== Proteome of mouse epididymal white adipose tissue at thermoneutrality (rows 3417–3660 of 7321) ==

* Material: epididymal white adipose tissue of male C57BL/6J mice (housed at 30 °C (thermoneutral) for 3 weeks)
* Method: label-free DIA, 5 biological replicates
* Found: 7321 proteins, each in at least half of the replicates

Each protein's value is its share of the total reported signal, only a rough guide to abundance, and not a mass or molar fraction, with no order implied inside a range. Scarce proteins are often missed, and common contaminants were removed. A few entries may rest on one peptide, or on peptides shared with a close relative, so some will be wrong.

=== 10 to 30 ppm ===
* Abcb10
* Abi2/Abi1
* Ada
* Adam32
* Add2/Add1
* Aldh3b1
* Amfr
* Aox2
* Ap1s1
* Aspdh
* Atg5
* Atpaf2
* B4galt1
* Baiap2
* Bckdk
* Birc6
* Bpnt2
* C1ra
* Cachd1
* Camlg
* Casp7
* Ccny
* Cd209d
* Cd59a
* Cd82
* Cdc42ep1
* Cers5
* Cert1
* Cetn2
* Cfdp1
* Cidec
* Clip1
* Clmn
* Clpb
* Cnih4
* Cnot1
* Cog7
* Commd6
* Cpsf7
* Creld2
* Csnk2a2
* Ctso
* Cul4a
* Cybb
* Cyth2/Cyth1
* Dab2ip
* Dcaf8
* Dcun1d1
* Dennd2c
* Diaph1
* Dnah5
* Dnajb6/Dnajb2
* Dock6
* Drap1
* Dtd2
* Dtx3l
* Dusp23
* Ecsit
* Edc4
* Efl1
* Elmo2/Elmo1
* Elp1
* Enpp5
* Ergic3
* Evi2b
* Ewsr1
* Fam136a
* Fam98b
* Fbln2
* Fcho2
* Fdxr
* Fhod1
* Folr1
* Fxr1
* Gabarapl1
* Gak
* Gca
* Gne
* Gng2
* Golga5
* Golim4
* Gopc
* Gosr2
* Grn
* Gsk3b
* Gtf2i
* H2-Q8
* Heph
* Hspa14
* Hspb3
* Htt
* Ifi30
* Ifitm3
* Ift172
* Ift22
* Ift25
* Igtp
* Ilkap
* Inf2
* Irf2bp2
* Jak1
* Lars2
* Lcat
* Lgalsl
* Lmf2
* Lnpk
* Lrrc47
* Lrrc8a
* Lrrfip2
* Map1b
* Mapk9
* Mboat7
* Mcat
* Mecp2
* Mfge8
* Mif4gd
* Mkrn2
* Mon2
* Mospd1
* Mpv17
* Mrpl37
* Mrpl39
* Mrps22
* Mrps26
* Mtnd4
* Mypn/Palld
* Nasp
* Nat2
* Ncald
* Ndufaf3
* Necap1
* Nelfb
* Nfia
* Nfix
* Nfyc
* Npc1
* Nrbp1
* Nt5c3b
* Nub1
* Nudt13
* Nup54
* Oga
* Os9
* Otud6b
* Ig lambda-2 chain V region MOPC 315 (P01729)
* Ig heavy chain V region 93G7 (P01746)
* P2rx4
* P4ha2
* Pcmtd1
* Pdlim4
* Pelp1
* Pex11a
* Pfn3
* Pgghg
* Phlda3
* Pik3c3
* Pip4k2c
* Pipox
* Pkp4
* Pla2g7
* Plcb3
* Plcl1
* Plrg1
* Polr2b
* Polr2e
* Ppp1r18
* Ppp1r1a
* Ppp4c
* Prkcd
* Prpf4
* Ptk2
* Ptk2b
* Pttg1ip
* Pwp2
* Rab13
* Rab23
* Rabac1
* Ralgapb
* Rarres2
* Rbm17
* Rbm25
* Recql5
* Renbp
* Reps1
* Rflnb
* Rnasel
* Rnf181
* Rnf31
* RO60
* Rps15
* Rufy1
* Rwdd4
* Scara5
* Selenbp2
* Selenoo
* Septin5
* Serhl
* Serpina7
* Sirt5
* Slc25a51
* Slc29a1
* Slc43a3
* Slc44a3
* Slc4a4
* Slc9a1
* Slc9a9
* Smad4
* Smim11
* Snrnp40
* Snrpa
* Sp100
* Srrm2
* Stxbp1
* Supt6h
* Syne1
* Syvn1
* Tbce
* Tbcel
* Tbl1x
* Tecpr1
* Timm22
* Tjp2
* Tmem254
* Trappc13
* Trim25
* Trmt12
* Trrap
* Tubg1
* Txlna
* Ubac2
* Ube2b
* Ube2l6
* Ubl3
* Ubr2
* Unc119
* Usp10
* Vps16
* Vps33a
* Washc3
* Wdr26
* Zbtb20
* Zfyve19
* Zpr1
* Zw10